Title: Fiber-rich versus fiber-free diet: cecal metabolites in BALB/c mice colonized with a 14-member human gut microbiota

Mice carrying a defined community of 14 human gut bacterial strains were fed either a fiber-rich or a fiber-free diet for 40 days, and cationic metabolites in cecal contents were compared by capillary electrophoresis–mass spectrometry. Dietary fiber shifts such communities toward fermenting plant polysaccharides rather than host mucus and protein. The diets are distinct formulations and may differ in other ingredients too.

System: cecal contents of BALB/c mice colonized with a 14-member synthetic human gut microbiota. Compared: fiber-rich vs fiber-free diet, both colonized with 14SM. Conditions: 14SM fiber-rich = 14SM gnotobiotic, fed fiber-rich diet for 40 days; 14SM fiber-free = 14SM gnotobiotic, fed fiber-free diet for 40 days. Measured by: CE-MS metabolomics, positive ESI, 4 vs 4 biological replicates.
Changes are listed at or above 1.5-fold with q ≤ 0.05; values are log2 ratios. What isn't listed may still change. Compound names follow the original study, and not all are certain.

Of 134 compounds compared, 44 were higher and 28 lower in “14SM fiber-rich” than in “14SM fiber-free”.

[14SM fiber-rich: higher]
name	log2_fold_change	replicates_agreeing
5-Hydroxyindoleacetic acid	+5.0	4/4
Hydroxyproline	+4.8	4/4
Anserine	+4.1	4/4
Histamine	+3.3	4/4
3-Methylhistidine	+3.1	4/4
Creatinine	+3.0	4/4
N-Acetylhistamine	+2.4	4/4
Mannosamine	+2.2	4/4
4-Guanidinobutanoic acid	+2.2	4/4
Ophthalmic acid	+2.2	4/4
Pyridoxal	+1.9	4/4
Glycerophosphocholine	+1.9	4/4
Trimethylamine	+1.7	4/4
Spermidine	+1.7	4/4
Ala-Ala	+1.7	4/4
Thymidine	+1.6	4/4
Deoxycytidine	+1.5	4/4
Pyridoxamine	+1.5	4/4
2-Aminoadipic acid	+1.5	4/4
Adenosine	+1.5	4/4
Agmatine	+1.4	4/4
1-Methylnicotinamide	+1.3	4/4
5-Aminolevulinic acid	+1.2	4/4
5-Hydroxylysine	+1.2	4/4
1-Amino-2-propanol	+1.1	4/4
1-Methyladenosine	+1.1	4/4
Spermine	+1.0	4/4
Allantoin	+1.0	4/4
Glutamine	+0.9	4/4
ADMA	+0.9	4/4
Putrescine	+0.9	4/4
Indole-3-ethanol	+0.8	4/4
N8-Acetylspermidine	+0.8	4/4
alpha-Methylserine	+0.8	4/4
SDMA	+0.7	4/4
Serotonin	+0.7	4/4
Adenine	+0.7	4/4
N-Acetylhistidine	+0.7	4/4
beta-Alanine	+0.7	4/4
Indole-3-acetaldehyde	+0.6	4/4
7-Methylguanine	+0.6	4/4

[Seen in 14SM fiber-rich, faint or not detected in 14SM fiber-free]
molecule	replicates_detected
5-Methyltetrahydrofolic acid	4/4
Glucosaminic acid	4/4
Trigonelline	4/4

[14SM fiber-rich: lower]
compound	log2_fold_change	replicates_agreeing
Glu-Glu	-4.3	4/4
Cystine	-4.0	4/4
Leucine	-3.5	4/4
Tyrosine	-3.3	4/4
Isoleucine	-3.2	4/4
Ornithine	-3.2	4/4
Lysine	-3.1	4/4
Valine	-3.1	4/4
Cadaverine	-3.1	4/4
Methionine	-3.0	4/4
Phenylalanine	-2.8	4/4
Acetylcholine	-2.8	4/4
N-Acetylglucosylamine	-2.6	4/4
Methionine sulfoxide	-2.3	4/4
6-Aminohexanoic acid	-2.1	4/4
Choline	-2.0	4/4
Glycine	-1.9	4/4
Carnitine	-1.8	4/4
Urocanic acid	-1.8	4/4
Arginine	-1.7	4/4
Proline	-1.4	4/4
Alanine	-1.3	4/4
Serine	-1.3	4/4
N-Acetylvaline	-1.2	4/4
Taurine	-1.1	4/4
Citrulline	-1.1	4/4
Lysinamide	-0.9	3/3

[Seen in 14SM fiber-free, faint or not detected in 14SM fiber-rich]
compound	replicates_detected
Indole-3-acetic acid	4/4

Many free amino acids fall sharply on the fiber-rich diet: leucine, isoleucine, valine, tyrosine, phenylalanine, lysine and methionine are each about 7- to 12-fold lower, and cadaverine and ornithine drop with them. Among the increases, 5-hydroxyindoleacetic acid, hydroxyproline, anserine and histamine stand out; part of this pattern also appears with the same diet in germ-free mice, so it partly reflects diet composition rather than microbial activity.